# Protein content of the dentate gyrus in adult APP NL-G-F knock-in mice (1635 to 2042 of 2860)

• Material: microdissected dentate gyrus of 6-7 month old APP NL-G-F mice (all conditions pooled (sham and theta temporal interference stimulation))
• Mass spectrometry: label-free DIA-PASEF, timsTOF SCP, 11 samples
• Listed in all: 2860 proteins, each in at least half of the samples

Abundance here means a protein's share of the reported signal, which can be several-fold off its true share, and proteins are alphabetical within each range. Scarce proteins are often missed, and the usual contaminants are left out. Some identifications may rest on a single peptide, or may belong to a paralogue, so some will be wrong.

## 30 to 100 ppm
• Putative protein-lysine deacylase ABHD14B (Abhd14b) [Q8VCR7]
• BRISC complex subunit Abraxas 2 (Abraxas2) [Q3TCJ1]
• 3-ketoacyl-CoA thiolase A, peroxisomal (Acaa1a) [Q921H8]
• Acetyl-CoA carboxylase 1 (Acaca) [Q5SWU9]
• Isobutyryl-CoA dehydrogenase, mitochondrial (Acad8) [Q9D7B6]
• Medium-chain specific acyl-CoA dehydrogenase, mitochondrial (Acadm) [P45952]
• Apoptotic chromatin condensation inducer in the nucleus (Acin1) [Q9JIX8]
• Long-chain-fatty-acid--CoA ligase 6 (Acsl6) [Q91WC3]
• Alpha-actinin-2 (Actn2) [Q9JI91]
• Adenylate cyclase type 9 (Adcy9) [P51830]
• Alcohol dehydrogenase class-3 (Adh5) [P28474]
• Arf-GAP with GTPase, ANK repeat and PH domain-containing protein 1 (Agap1/Agap3) [Q8BXK8]
• Arf-GAP domain and FG repeat-containing protein 1 (Agfg1) [Q8K2K6]
• Protein argonaute-2 (Ago2) [Q8CJG0]
• Activator of 90 kDa heat shock protein ATPase homolog 1 (Ahsa1) [Q8BK64]
• Aminoacyl tRNA synthase complex-interacting multifunctional protein 1 (Aimp1) [P31230]
• Aflatoxin B1 aldehyde reductase member 2 (Akr7a2) [Q8CG76]
• Delta-aminolevulinic acid dehydratase (Alad) [P10518]
• Delta-1-pyrroline-5-carboxylate dehydrogenase, mitochondrial (Aldh4a1) [Q8CHT0]
• Acidic leucine-rich nuclear phosphoprotein 32 family member B (Anp32b) [Q9EST5]
• Annexin A4 (Anxa4) [P97429]
• AP-3 complex subunit sigma-2 (Ap3s2) [Q8BSZ2]
• Amyloid-beta precursor protein (App) [P12023]
• Aquaporin-4 (Aqp4) [P55088]
• Arfaptin-2 (Arfip2) [Q8K221]
• Rho GTPase-activating protein 1 (Arhgap1) [Q5FWK3]
• Rho GTPase-activating protein 44 (Arhgap44) [Q5SSM3]
• Rho guanine nucleotide exchange factor 17 (Arhgef17) [Q80U35]
• Armadillo repeat-containing protein 6 (Armc6) [Q8BNU0]
• cAMP-regulated phosphoprotein 19 (Arpp19/Ensa) [P56212]
• Alpha-tubulin N-acetyltransferase 1 (Atat1) [Q8K341]
• ATP synthase F(0) complex subunit k, mitochondrial (Atp5mk) [Q78IK2]
• Ataxin-2 (Atxn2) [O70305]
• Ataxin-2-like protein (Atxn2l) [Q7TQH0]
• Brain and acute leukemia cytoplasmic protein (Baalc) [Q8VHV1]
• BRISC and BRCA1-A complex member 1 (Babam1) [Q3UI43]
• Breast carcinoma-amplified sequence 1 homolog (Bcas1) [Q80YN3]
• Bcl-2-like protein 1 (Bcl2l1) [Q64373]
• D-beta-hydroxybutyrate dehydrogenase, mitochondrial (Bdh1) [Q80XN0]
• Brain-enriched guanylate kinase-associated protein (Begain) [Q68EF6]
• BolA-like protein 1 (Bola1) [Q9D8S9]
• Protein BRICK1 (Brk1) [Q91VR8]
• Complement C1q subcomponent subunit A (C1qa) [P98086]
• Complement C1q tumor necrosis factor-related protein 4 (C1qtnf4) [Q8R066]
• Voltage-dependent L-type calcium channel subunit beta-4 (Cacnb4) [Q8R0S4]
• Calcium/calmodulin-dependent protein kinase type 1D (Camk1d) [Q8BW96]
• Calcium/calmodulin-dependent protein kinase kinase 1 (Camkk1) [Q8VBY2]
• Calcium/calmodulin-dependent protein kinase kinase 2 (Camkk2) [Q8C078]
• Calmodulin-regulated spectrin-associated protein 3 (Camsap3) [Q80VC9]
• Cystathionine beta-synthase (Cbs) [Q91WT9]
• Coiled-coil domain-containing protein 43 (Ccdc43) [Q9CR29]
• Leukocyte surface antigen CD47 (Cd47) [Q61735]
• CD82 antigen (Cd82) [P40237]
• Centrosomal protein of 164 kDa (Cep164) [Q5DU05]
• Chromodomain-helicase-DNA-binding protein 4 (Chd4) [Q6PDQ2]
• Neural cell adhesion molecule L1-like protein (Chl1) [P70232]
• Charged multivesicular body protein 4b (Chmp4b) [Q9D8B3]
• Charged multivesicular body protein 6 (Chmp6) [P0C0A3]
• Cytoskeleton-associated protein 5 (Ckap5) [A2AGT5]
• CLIP-associating protein 1 (Clasp1) [Q80TV8]
• CAP-Gly domain-containing linker protein 1 (Clip1) [Q922J3]
• Clustered mitochondria protein homolog (Cluh) [Q5SW19]
• CCHC-type zinc finger nucleic acid binding protein (Cnbp) [P53996]
• Calponin-3 (Cnn3) [Q9DAW9]
• Ciliary neurotrophic factor receptor subunit alpha (Cntfr) [O88507]
• Collagen alpha-1(I) chain (Col1a1) [P11087]
• COP9 signalosome complex subunit 3 (Cops3) [O88543]
• COP9 signalosome complex subunit 4 (Cops4) [O88544]
• COP9 signalosome complex subunit 6 (Cops6) [O88545]
• Ubiquinone biosynthesis monooxygenase COQ6, mitochondrial (Coq6) [Q8R1S0]
• Cytochrome c oxidase subunit 7C, mitochondrial (Cox7c) [P17665]
• Copine-3 (Cpne3) [Q8BT60]
• CREB-regulated transcription coactivator 1 (Crtc1) [Q68ED7]
• Lambda-crystallin homolog (Cryl1) [Q99KP3]
• Cold shock domain-containing protein E1 (Csde1) [Q91W50]
• Exportin-2 (Cse1l) [Q9ERK4]
• Casein kinase I isoform epsilon (Csnk1e) [Q9JMK2]
• Chondroitin sulfate proteoglycan 4 (Cspg4) [Q8VHY0]
• CTP synthase 1 (Ctps1) [P70698]
• Cathepsin Z (Ctsz) [Q9WUU7]
• Cytohesin-2 (Cyth2) [P63034]
• CXXC motif containing zinc binding protein (Czib) [Q8BHG2]
• Disheveled-associated activator of morphogenesis 2 (Daam2) [Q80U19]
• Dynactin subunit 3 (Dctn3) [Q9Z0Y1]
• Protein DDI1 homolog 2 (Ddi2) [A2ADY9]
• Dendrin (Ddn) [Q80TS7]
• Probable ATP-dependent RNA helicase DDX6 (Ddx6) [P54823]
• Density-regulated protein (Denr) [Q9CQJ6]
• Diacylglycerol kinase gamma (Dgkg) [Q91WG7]
• Diacylglycerol kinase eta (Dgkh) [D3YXJ0]
• Diacylglycerol kinase zeta (Dgkz) [Q80UP3]
• ATP-dependent RNA helicase DHX15 (Dhx15) [O35286]
• ATP-dependent RNA helicase DHX30 (Dhx30) [Q99PU8]
• Disks large-associated protein 1 (Dlgap1) [Q9D415]
• Disks large-associated protein 2 (Dlgap2) [Q8BJ42]
• Dystrophia myotonica WD repeat-containing protein (Dmwd) [Q08274]
• DnaJ homolog subfamily A member 1 (Dnaja1) [P63037]
• DnaJ homolog subfamily C member 5 (Dnajc5) [P60904]
• Dedicator of cytokinesis protein 4 (Dock4) [P59764]
• Dipeptidyl peptidase 3 (Dpp3) [Q99KK7]
• Protein dpy-30 homolog (Dpy30) [Q99LT0]
• Dystonin (Dst) [Q91ZU6]
• Dual specificity protein phosphatase 3 (Dusp3) [Q9D7X3]
• Cytoplasmic dynein 1 light intermediate chain 2 (Dync1li2) [Q6PDL0]
• Delta(3,5)-Delta(2,4)-dienoyl-CoA isomerase, mitochondrial (Ech1) [O35459]
• Protein EFR3 homolog B (Efr3b) [Q6ZQ18]
• EH domain-containing protein 1 (Ehd1) [Q9WVK4]
• Eukaryotic translation initiation factor 2A (Eif2a) [Q8BJW6]
• Eukaryotic translation initiation factor 3 subunit B (Eif3b) [Q8JZQ9]
• Eukaryotic translation initiation factor 3 subunit D (Eif3d) [O70194]
• Eukaryotic translation initiation factor 3 subunit E (Eif3e) [P60229]
• Eukaryotic translation initiation factor 3 subunit K (Eif3k) [Q9DBZ5]
• Eukaryotic initiation factor 4A-I (Eif4a1) [P60843]
• ELAV-like protein 2 (Elavl2/Elavl3/Elavl4) [Q60899]
• Engulfment and cell motility protein 2 (Elmo2) [Q8BHL5]
• Elongin-C (Eloc) [P83940]
• Endoplasmic reticulum membrane protein complex subunit 7 (Emc7) [Q9EP72]
• Emerin (Emd) [O08579]
• Bifunctional epoxide hydrolase 2 (Ephx2) [P34914]
• Epsin-1 (Epn1) [Q80VP1]
• ERC protein 2 (Erc2) [Q6PH08]
• Ermin (Ermn) [Q5EBJ4]
• Electron transfer flavoprotein-ubiquinone oxidoreductase, mitochondrial (Etfdh) [Q921G7]
• Persulfide dioxygenase ETHE1, mitochondrial (Ethe1) [Q9DCM0]
• Envoplakin (Evpl) [Q9D952]
• Exocyst complex component 8 (Exoc8) [Q6PGF7]
• Constitutive coactivator of PPAR-gamma-like protein 2 (Fam120c) [Q8C3F2]
• Protein FAM131B (Fam131b) [Q3TY60]
• Protein FAM98B (Fam98b) [Q80VD1]
• Fanconi-associated nuclease 1 (Fan1) [Q69ZT1]
• rRNA 2'-O-methyltransferase fibrillarin (Fbl) [P35550]
• Fibroblast growth factor receptor 1 (Fgfr1/Fyn) [P16092]
• Peptidyl-prolyl cis-trans isomerase FKBP5 (Fkbp5) [Q64378]
• Formin-2 (Fmn2) [Q9JL04]
• Gamma-aminobutyric acid type B receptor subunit 2 (Gabbr2) [Q80T41]
• Glutamate decarboxylase 1 (Gad1) [P48318]
• Cyclin-G-associated kinase (Gak) [Q99KY4]
• Growth arrest-specific protein 7 (Gas7) [Q60780]
• Glutamine amidotransferase-like class 1 domain-containing protein 1 (Gatd1) [Q8BFQ8]
• 1,4-alpha-glucan-branching enzyme (Gbe1) [Q9D6Y9]
• Glutamate--cysteine ligase catalytic subunit (Gclc) [P97494]
• Glutamate--cysteine ligase regulatory subunit (Gclm) [O09172]
• Stalled ribosome sensor GCN1 (Gcn1) [E9PVA8]
• FAD-linked sulfhydryl oxidase ALR (Gfer) [P56213]
• Elongation factor G, mitochondrial (Gfm1) [Q8K0D5]
• GDP-L-fucose synthase (Gfus) [P23591]
• Golgi apparatus protein 1 (Glg1) [Q61543]
• Glutaredoxin-1 (Glrx) [Q9QUH0]
• Mannose-1-phosphate guanylyltransferase catalytic subunit beta (Gmppb) [Q8BTZ7]
• GMP reductase 1 (Gmpr) [Q9DCZ1]
• GMP reductase 2 (Gmpr2/Gmpr) [Q99L27]
• Guanine nucleotide-binding protein G(i) subunit alpha-3 (Gnai3) [Q9DC51]
• Glycerol-3-phosphate dehydrogenase 1-like protein (Gpd1l) [Q3ULJ0]
• Alanine aminotransferase 1 (Gpt) [Q8QZR5]
• Glutamate receptor ionotropic, NMDA 2B (Grin2b) [Q01097]
• GRIP1-associated protein 1 (Gripap1) [Q8VD04]
• Glycogen synthase kinase-3 alpha (Gsk3a/Gsk3b) [Q2NL51]
• Glutathione reductase, mitochondrial (Gsr) [P47791]
• Glutathione S-transferase Mu 7 (Gstm7) [Q80W21]
• Guanylate kinase (Guk1) [Q64520]
• Host cell factor 1 (Hcfc1) [Q61191]
• Haloacid dehalogenase-like hydrolase domain-containing protein 2 (Hdhd2) [Q3UGR5]
• Heme-binding protein 1 (Hebp1) [Q9R257]
• Huntingtin-interacting protein 1-related protein (Hip1r) [Q9JKY5]
• Heterogeneous nuclear ribonucleoprotein F (Hnrnpf) [Q9Z2X1]
• Heterogeneous nuclear ribonucleoprotein L-like (Hnrnpll) [Q921F4]
• Haptoglobin (Hp) [Q61646]
• Huntingtin (Htt) [P42859]
• Hyccin 2 (Hycc2) [Q8C729]
• Isoleucine--tRNA ligase, cytoplasmic (Iars1) [Q8BU30]
• Isocitrate dehydrogenase [NADP], mitochondrial (Idh2) [P54071]
• Immunoglobulin-like domain-containing receptor 2 (Ildr2) [B5TVM2]
• Inositol polyphosphate-4-phosphatase type I A (Inpp4a) [Q9EPW0]
• Importin-7 (Ipo7) [Q9EPL8]
• Ras GTPase-activating-like protein IQGAP2 (Iqgap2) [Q3UQ44]
• Iron-sulfur cluster assembly 2 homolog, mitochondrial (Isca2) [Q9DCB8]
• Integrin alpha-V (Itgav) [P43406]
• Intersectin-2 (Itsn2) [Q9Z0R6]
• Junctional adhesion molecule C (Jam3) [Q9D8B7]
• Junctophilin-3 (Jph3) [Q9ET77]
• Lysine--tRNA ligase (Kars1) [Q99MN1]
• Voltage-gated potassium channel subunit beta-2 (Kcnab2) [P62482]
• Voltage-gated potassium channel KCNC4 (Kcnc4) [Q8R1C0]
• G protein-activated inward rectifier potassium channel 1 (Kcnj3) [P63250]
• G protein-activated inward rectifier potassium channel 2 (Kcnj6) [P48542]
• Calcium-activated potassium channel subunit alpha-1 (Kcnma1) [Q08460]
• Potassium voltage-gated channel subfamily KQT member 2 (Kcnq2) [Q9Z351]
• Uncharacterized protein KIAA0513 (Kiaa0513) [Q8R0A7]
• Kinesin-1 heavy chain (Kif5b) [Q61768]
• Kinesin light chain 1 (Klc1) [O88447]
• Importin subunit alpha-7 (Kpna6) [O35345]
• Leucine--tRNA ligase, cytoplasmic (Lars1) [Q8BMJ2]
• Galectin-1 (Lgals1) [P16045]
• Galectin-3 (Lgals3) [P16110]
• Leucine-rich repeat and immunoglobulin-like domain-containing nogo receptor-interacting protein 2 (Lingo2/Lingo1) [Q3URE9]
• Protein ERGIC-53 (Lman1) [Q9D0F3]
• Serine/threonine-protein kinase LMTK3 (Lmtk3) [Q5XJV6]
• Endoplasmic reticulum junction formation protein lunapark (Lnpk) [Q7TQ95]
• Leucine-rich repeat and fibronectin type III domain-containing protein 1 (Lrfn1) [Q2WF71]
• Low-density lipoprotein receptor-related protein 4 (Lrp4) [Q8VI56]
• Leucine-rich repeat-containing protein 40 (Lrrc40) [Q9CRC8]
• U6 snRNA-associated Sm-like protein LSm3 (Lsm3) [P62311]
• U6 snRNA-associated Sm-like protein LSm7 (Lsm7) [Q9CQQ8]
• Acyl-protein thioesterase 2 (Lypla2) [Q9WTL7]
• ADP-ribose glycohydrolase MACROD2 (Macrod2) [Q3UYG8]
• Lysosomal alpha-mannosidase (Man2b1) [O09159]
• Mesencephalic astrocyte-derived neurotrophic factor (Manf) [Q9CXI5]
• Amine oxidase [flavin-containing] B (Maob) [Q8BW75]
• Microtubule-associated protein 1 light chain 3 alpha (Map1lc3a) [Q91VR7]
• C-Jun-amino-terminal kinase-interacting protein 3 (Mapk8ip3) [Q9ESN9]
• Microtubule-associated protein RP/EB family member 2 (Mapre2) [Q8R001]
• Myristoylated alanine-rich C-kinase substrate (Marcks) [P26645]
• Methionine--tRNA ligase, cytoplasmic (Mars1) [Q68FL6]
• Matrilin-4 (Matn4) [O89029]
• Methylcrotonoyl-CoA carboxylase subunit alpha, mitochondrial (Mccc1) [Q99MR8]
• Mapk-regulated corepressor-interacting protein 1 (Mcrip1) [Q3UGS4]
• Mitochondrial fission factor (Mff) [Q6PCP5]
• 55 kDa erythrocyte membrane protein (Mpp1) [P70290]
• MAGUK p55 subfamily member 3 (Mpp3) [O88910]
• Ras-related protein M-Ras (Mras) [O08989]
• Large ribosomal subunit protein bL12m (Mrpl12) [Q9DB15]
• Myocardin-related transcription factor B (Mrtfb) [P59759]
• Mitochondrial peptide methionine sulfoxide reductase (Msra) [Q9D6Y7]
• Metallothionein-3 (Mt3) [P28184]
• Metastasis-associated protein MTA2 (Mta2) [Q9R190]
• S-methyl-5'-thioadenosine phosphorylase (Mtap) [Q9CQ65]
• Microtubule cross-linking factor 3 (Mtcl3) [Q6NZL0]
• Mitochondrial fission regulator 1-like (Mtfr1l) [Q9CWE0]
• Monofunctional C1-tetrahydrofolate synthase, mitochondrial (Mthfd1l) [Q3V3R1]
• Myotubularin-related protein 9 (Mtmr9) [Q9Z2D0]
• Metaxin-1 (Mtx1) [P47802]
• Myosin light chain kinase, smooth muscle (Mylk) [Q6PDN3]
• Alpha-N-acetylgalactosaminidase (Naga) [Q9QWR8]
• Nicotinamide phosphoribosyltransferase (Nampt) [Q99KQ4]
• N-acetylneuraminate-9-phosphate synthase (Nans) [Q99J77]
• Neutral cholesterol ester hydrolase 1 (Nceh1) [Q8BLF1]
• Cytoplasmic protein NCK2 (Nck2) [O55033]
• Protein NDRG1 (Ndrg1) [Q62433]
• NADH dehydrogenase [ubiquinone] 1 alpha subcomplex subunit 3 (Ndufa3) [Q9CQ91]
• NADH dehydrogenase [ubiquinone] 1 alpha subcomplex subunit 5 (Ndufa5) [Q9CPP6]
• NADH dehydrogenase [ubiquinone] iron-sulfur protein 5 (Ndufs5) [Q99LY9]
• NADH dehydrogenase [ubiquinone] flavoprotein 3, mitochondrial (Ndufv3) [Q8BK30]
• Ubiquitin-like protein NEDD8 (Nedd8) [P29595]
• Neogenin (Neo1) [P97798]
• NFU1 iron-sulfur cluster scaffold homolog, mitochondrial (Nfu1) [Q9QZ23]
• Nischarin (Nisch) [Q80TM9]
• Nucleolar protein 3 (Nol3) [Q9D1X0]
• Nucleolar protein 56 (Nop56) [Q9D6Z1]
• Nitric oxide synthase 1 (Nos1) [Q9Z0J4]
• Neuropilin-1 (Nrp1) [P97333]
• NMDA receptor synaptonuclear signaling and neuronal migration factor (Nsmf) [Q99NF2]
• BDNF/NT-3 growth factors receptor (Ntrk2) [P15209]
• Nuclear ubiquitous casein and cyclin-dependent kinase substrate 1 (Nucks1) [Q80XU3]
• Nuclear migration protein nudC (Nudc) [O35685]
• Cleavage and polyadenylation specificity factor subunit 5 (Nudt21) [Q9CQF3]
• Nuclear mitotic apparatus protein 1 (Numa1) [E9Q7G0]
• NACHT and WD repeat domain-containing protein 2 (Nwd2) [Q6P5U7]
• Oxysterol-binding protein 1 (Osbp) [Q3B7Z2]
• Poly [ADP-ribose] polymerase 1 (Parp1) [P11103]
• Protocadherin gamma-A4 (Pcdhga4) [Q91XY4]
• PEST proteolytic signal-containing nuclear protein (Pcnp) [Q6P8I4]
• Ethanolamine-phosphate cytidylyltransferase (Pcyt2) [Q922E4]
• Programmed cell death protein 5 (Pdcd5) [P56812]
• 3',5'-cyclic-AMP phosphodiesterase 4A (Pde4a) [O89084]
• Protein disulfide-isomerase A4 (Pdia4) [P08003]
• PDZ and LIM domain protein 5 (Pdlim5) [Q8CI51]
• 6-phosphogluconate dehydrogenase, decarboxylating (Pgd) [Q9DCD0]
• Phosphoethanolamine/phosphocholine phosphatase (Phospho1) [Q8R2H9]
• 14 kDa phosphohistidine phosphatase (Phpt1) [Q9DAK9]
• Phosphatidylinositol transfer protein alpha isoform (Pitpna) [P53810]
• Phospholipase A-2-activating protein (Plaa) [P27612]
• Inactive phospholipase C-like protein 1 (Plcl1) [Q3USB7]
• Purine nucleoside phosphorylase (Pnp) [P23492]
• Peptidyl-prolyl cis-trans isomerase F, mitochondrial (Ppif) [Q99KR7]
• Protein phosphatase 1H (Ppm1h) [Q3UYC0]
• Protein phosphatase 1 regulatory subunit 1A (Ppp1r1a) [Q9ERT9]
• Protein phosphatase 1 regulatory subunit 21 (Ppp1r21) [Q3TDD9]
• Interferon-inducible double-stranded RNA-dependent protein kinase activator A (Prkra) [Q9WTX2]
• Protein arginine N-methyltransferase 5 (Prmt5) [Q8CIG8]
• Pre-mRNA-processing factor 19 (Prpf19) [Q99KP6]
• Phosphoribosyl pyrophosphate synthase-associated protein 1 (Prpsap1) [Q9D0M1]
• Protein PRRC2C (Prrc2c) [Q3TLH4]
• Prostamide/prostaglandin F synthase (Prxl2b) [Q9DB60]
• PH and SEC7 domain-containing protein 1 (Psd) [Q5DTT2]
• Proteasome subunit beta type-3 (Psmb3) [Q9R1P1]
• 26S proteasome regulatory subunit 6B (Psmc4) [P54775]
• 26S proteasome non-ATPase regulatory subunit 3 (Psmd3) [P14685]
• 26S proteasome non-ATPase regulatory subunit 6 (Psmd6) [Q99JI4]
• 26S proteasome non-ATPase regulatory subunit 7 (Psmd7) [P26516]
• Prostaglandin-H2 D-isomerase (Ptgds) [O09114]
• Receptor-type tyrosine-protein phosphatase mu (Ptprm/Ptprk) [P28828]
• Glutamine--tRNA ligase (Qars1) [Q8BML9]
• KH domain-containing RNA-binding protein QKI (Qki) [Q9QYS9]
• Rab11 family-interacting protein 5 (Rab11fip5) [Q8R361]
• Ras-related protein Rab-8B (Rab8b) [P61028]
• Rab GTPase-binding effector protein 1 (Rabep1) [O35551]
• Geranylgeranyl transferase type-2 subunit alpha (Rabggta) [Q9JHK4]
• Guanine nucleotide exchange factor MSS4 (Rabif) [Q91X96]
• Rab-like protein 6 (Rabl6) [Q5U3K5]
• RNA-binding protein Raly (Raly) [Q64012]
• Serine hydrolase RBBP9 (Rbbp9) [O88851]
• RNA binding protein fox-1 homolog 3 (Rbfox3) [Q8BIF2]
• RELT-like protein 2 (Rell2) [Q8BRJ3]
• Oligoribonuclease, mitochondrial (Rexo2) [Q9D8S4]
• GTP-binding protein Rheb (Rheb) [Q921J2]
• E3 ubiquitin-protein ligase RNF14 (Rnf14) [Q9JI90]
• Ribosomal protein eL22-like 1 (Rpl22l1) [Q9D7S7]
• Dolichyl-diphosphooligosaccharide--protein glycosyltransferase subunit 2 (Rpn2) [Q9DBG6]
• Small ribosomal subunit protein eS24 (Rps24) [P62849]
• Reticulon-4 receptor-like 2 (Rtn4rl2) [Q7M6Z0]
• RNA transcription, translation and transport factor protein (RTRAF) [Q9CQE8]
• RUN and FYVE domain-containing protein 1 (Rufy1/Rufy3) [Q8BIJ7]
• Protein S100-A4 (S100a4) [P07091]
• Phosphatidylinositol-3-phosphatase SAC1 (Sacm1l) [Q9EP69]
• Sorting and assembly machinery component 50 homolog (Samm50) [Q8BGH2]
• Spliceosome associated factor 3, U4/U6 recycling protein (Sart3) [Q9JLI8]
• Secretory carrier-associated membrane protein 5 (Scamp5) [Q9JKD3]
• Lysosome membrane protein 2 (Scarb2) [O35114]
• Sodium channel regulatory subunit beta-1 (Scn1b) [P97952]
• Secernin-3 (Scrn3) [Q3TMH2]
• Syndecan-4 (Sdc4) [O35988]
• SEC23-interacting protein (Sec23ip) [Q6NZC7]
• Septin-6 (Septin6) [Q9R1T4]
• SERPINE1 mRNA-binding protein 1 (Serbp1) [Q9CY58]
• Leukocyte elastase inhibitor A (Serpinb1a) [Q9D154]
• Serpin B5 (Serpinb5) [P70124]
• Splicing factor 3A subunit 1 (Sf3a1) [Q8K4Z5]
• Splicing factor 3A subunit 3 (Sf3a3) [Q9D554]
• Splicing factor 3B subunit 3 (Sf3b3) [Q921M3]
• Sideroflexin-5 (Sfxn5) [Q925N0]
• Small glutamine-rich tetratricopeptide repeat-containing protein beta (Sgtb) [Q8VD33]
• Endophilin-B1 (Sh3glb1) [Q9JK48]
• Shiftless antiviral inhibitor of ribosomal frameshifting protein homolog (Shfl) [Q8CAK3]
• Serine hydroxymethyltransferase, mitochondrial (Shmt2) [Q9CZN7]
• Serine/threonine-protein kinase SIK3 (Sik3) [Q6P4S6]
• Signal-induced proliferation-associated 1-like protein 1 (Sipa1l1) [Q8C0T5]
• Signal-induced proliferation-associated 1-like protein 3 (Sipa1l3) [G3X9J0]
• Choline transporter-like protein 1 (Slc44a1) [Q6X893]
• Sodium/hydrogen exchanger 1 (Slc9a1) [Q61165]
• U5 small nuclear ribonucleoprotein 200 kDa helicase (Snrnp200) [Q6P4T2]
• Sorting nexin-6 (Snx6) [Q6P8X1]
• SLIT-ROBO Rho GTPase-activating protein 2 (Srgap2) [Q91Z67]
• SLIT-ROBO Rho GTPase-activating protein 3 (Srgap3) [Q812A2]
• Serrate RNA effector molecule homolog (Srrt) [Q99MR6]
• Lupus La protein homolog (Ssb) [P32067]
• Alpha-N-acetyl-neuraminyl-2,3-beta-galactosyl-1,3-N-acetyl-galactosaminide alpha-2,6-sialyltransferase (St6galnac4) [Q9R2B6]
• Stromal interaction molecule 2 (Stim2) [P83093]
• Stathmin-3 (Stmn3/Stmn1/Stmn2) [O70166]
• E3 ubiquitin-protein ligase CHIP (Stub1) [Q9WUD1]
• Syntaxin-6 (Stx6) [Q9JKK1]
• Syntaxin-7 (Stx7) [O70439]
• Small VCP/p97-interacting protein (Svip) [Q3UZP4]
• Nesprin-1 (Syne1) [Q6ZWR6]
• Synaptoporin (Synpr) [Q8BGN8]
• Synaptotagmin-5 (Syt5) [Q9R0N5]
• Synaptotagmin-7 (Syt7) [Q9R0N7]
• Serine/threonine-protein kinase TAO1 (Taok1) [Q5F2E8]
• Threonine--tRNA ligase 1, cytoplasmic (Tars1) [Q9D0R2]
• Tubulin-folding cofactor B (Tbcb) [Q9D1E6]
• Transcription elongation factor A protein 1 (Tcea1) [P10711]
• Thymocyte nuclear protein 1 (Thyn1) [Q91YJ3]
• Mitochondrial import inner membrane translocase subunit Tim22 (Timm22) [Q9CQ85]
• Mitochondrial import inner membrane translocase subunit Tim8 A (Timm8a1) [Q9WVA2]
• Talin-1 (Tln1/Tln2) [P26039]
• Cell cycle control protein 50A (Tmem30a) [Q8VEK0]
• Lamina-associated polypeptide 2, isoforms beta/delta/epsilon/gamma (Tmpo) [Q61029]
• Thioredoxin-related transmembrane protein 4 (Tmx4) [Q8C0L0]
• Tenascin (Tnc) [Q80YX1]
• Transportin-1 (Tnpo1/Tnpo2) [Q8BFY9]
• Tumor protein D54 (Tpd52l2) [Q9CYZ2]
• Tropomyosin alpha-4 chain (Tpm4) [Q6IRU2]
• Transformer-2 protein homolog alpha (Tra2a) [Q6PFR5]
• Tripartite motif-containing protein 3 (Trim3) [Q9R1R2]
• E3 ubiquitin-protein ligase TRIM32 (Trim32) [Q8CH72]
• E3 ubiquitin-protein ligase TRIM9 (Trim9) [Q8C7M3]
• Pre-rRNA-processing protein TSR2 homolog (Tsr2) [Q8C8T8]
• Tetratricopeptide repeat protein 7B (Ttc7b) [E9Q6P5]
• Tetratricopeptide repeat protein 9A (Ttc9) [Q3V038]
• Tubulin--tyrosine ligase-like protein 12 (Ttll12) [Q3UDE2]
• Twinfilin-2 (Twf2) [Q9Z0P5]
• Thioredoxin domain-containing protein 17 (Txndc17) [Q9CQM5]
• Thioredoxin-like protein 1 (Txnl1) [Q8CDN6]
• UDP-N-acetylhexosamine pyrophosphorylase-like protein 1 (Uap1l1) [Q3TW96]
• Ubiquitin-associated protein 2-like (Ubap2l) [Q80X50]
• Ubiquitin-conjugating enzyme E2 L3 (Ube2l3) [P68037]
• Ubiquitin-protein ligase E3A (Ube3a) [O08759]
• Ubiquitin-like protein 4A (Ubl4a) [P21126]
• E3 ubiquitin-protein ligase UBR4 (Ubr4) [A2AN08]
• UBX domain-containing protein 1 (Ubxn1) [Q922Y1]
• Ubiquitin carboxyl-terminal hydrolase isozyme L5 (Uchl5) [Q9WUP7]
• Ubiquitin recognition factor in ER-associated degradation protein 1 (Ufd1) [P70362]
• Regulator of nonsense transcripts 2 (Upf2) [A2AT37]
• Ubiquitin carboxyl-terminal hydrolase 4 (Usp4/Usp15/Usp11) [P35123]
• U3 small nucleolar RNA-associated protein 15 homolog (Utp15) [Q8C7V3]
• Valine--tRNA ligase (Vars1) [Q9Z1Q9]
• Vascular cell adhesion protein 1 (Vcam1) [P29533]
• Vacuolar protein-sorting-associated protein 25 (Vps25) [Q9CQ80]
• Vacuolar protein-sorting-associated protein 36 (Vps36) [Q91XD6]
• Vacuolar protein sorting-associated protein 45 (Vps45) [P97390]
• Vacuolar protein sorting-associated protein 51 homolog (Vps51) [Q3UVL4]
• Vesicle transport through interaction with t-SNAREs homolog 1B (Vti1b) [O88384]
• WW domain-binding protein 2 (Wbp2) [P97765]
• WD repeat-containing protein 37 (Wdr37) [Q8CBE3]
• WD repeat-containing protein 48 (Wdr48) [Q8BH57]
• Wolframin (Wfs1) [P56695]
• WAS/WASL-interacting protein family member 2 (Wipf2) [Q6PEV3]
• Synaptobrevin homolog YKT6 (Ykt6) [Q9CQW1]
• Zinc finger C2HC domain-containing protein 1A (Zc2hc1a) [Q8BJH1]